# Arabidopsis thaliana F19K23.16 (At1g62225)

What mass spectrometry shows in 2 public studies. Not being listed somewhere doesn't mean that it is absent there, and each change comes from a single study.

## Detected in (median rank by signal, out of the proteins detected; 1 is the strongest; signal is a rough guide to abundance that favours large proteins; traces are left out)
  seed  no. 3200 of 7800 (1 study)

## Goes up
  Cvi-0 vs Col-0, imbibed seeds, monosomal fraction — seeds of Arabidopsis thaliana accession Cvi-0 vs seeds of Arabidopsis thaliana accession Col-0 — quantified only in Cvi IM mono (n=3)
  Cvi-0 vs Col-0, imbibed seeds, polysomal fraction — seeds of Arabidopsis thaliana accession Cvi-0 vs seeds of Arabidopsis thaliana accession Col-0 — quantified only in Cvi IM poly (n=3)

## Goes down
  imbibed (48 h) vs freshly harvested seeds, polysomal fraction — seeds of Arabidopsis thaliana accession Col-0 — quantified only in Col FH poly (n=3)